**Desmoplakin (DSP) in Bos taurus**

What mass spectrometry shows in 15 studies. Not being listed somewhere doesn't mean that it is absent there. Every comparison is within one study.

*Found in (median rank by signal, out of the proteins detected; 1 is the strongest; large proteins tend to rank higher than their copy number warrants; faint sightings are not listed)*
  rumen epithelium	rank 1 of 3000 (1 study)
  blastocyst	rank 100 of 2200 (2 studies, 24 to 180)
  MDBK cells	rank 160 of 3100 (1 study)
  MDBK cells (Bos taurus with Caprine alphaherpesvirus 1)	rank 190 of 3100 (1 study)
  embryo	rank 140 of 1700 (1 study)
  cumulus cells	rank 290 of 2100 (1 study)
  oocytes	rank 350 of 840 (1 study)
  4-6 cell embryo	rank 510 of 1600 (1 study)
  kidney	rank 1000 of 5200 (1 study)
  sperm	rank 780 of 2500 (1 study)
  anterior pituitary	rank 1000 of 3800 (1 study)
  peripheral blood lymphocytes	rank 780 of 1900 (1 study)
  submandibular gland	rank 1200 of 3100 (1 study)
  8-12 cell embryo	rank 950 of 1600 (1 study)

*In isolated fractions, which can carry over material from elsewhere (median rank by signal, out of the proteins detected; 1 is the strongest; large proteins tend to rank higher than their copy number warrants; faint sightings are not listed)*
  uterine fluid, extracellular vesicles	rank 41 of 1200 (1 study)
  oviduct, decellularized extracellular matrix	rank 290 of 2500 (1 study)
  lens cortex, insoluble fraction	rank 180 of 800 (1 study)

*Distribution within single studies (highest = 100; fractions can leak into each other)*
  blastocyst 100, 4-6 cell embryo 12, 8-12 cell embryo 4
  oviduct decellularized extracellular matrix 100, endometrium decellularized extracellular matrix 12

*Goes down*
  high plane of nutrition vs moderate plane of nutrition, in anterior pituitary gland of 21-week-old Angus heifer calves: 1.7× (n=12)

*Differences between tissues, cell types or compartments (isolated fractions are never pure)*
  endometrium vs oviduct, in Bos taurus decellularized extracellular matrix: 7.3× lower (n=10)
  outer cortex region 2 vs inner cortex, in insoluble fraction of lens cortex fiber cells from bovine lenses: 3.2× lower (n=4)